Ttc8 – Tetratricopeptide repeat domain 8 in Rattus norvegicus

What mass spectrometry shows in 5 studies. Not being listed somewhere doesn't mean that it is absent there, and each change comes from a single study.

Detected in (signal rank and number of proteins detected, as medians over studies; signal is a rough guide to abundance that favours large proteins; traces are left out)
- spermatocytes	no. 2100 of 4300 (1 study)
- spermatids	no. 2100 of 4200 (1 study)
- frontal cortex	no. 3300 of 6700 (1 study)
- neurointermediate lobe of pituitary	no. 3700 of 7300 (2 studies, 3000 to 4400)

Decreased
- 7-day myotubes vs undifferentiated myoblasts — membrane-enriched fraction of rat L6 myoblast cell line differentiated into myotubes — 1.7-fold (n=3)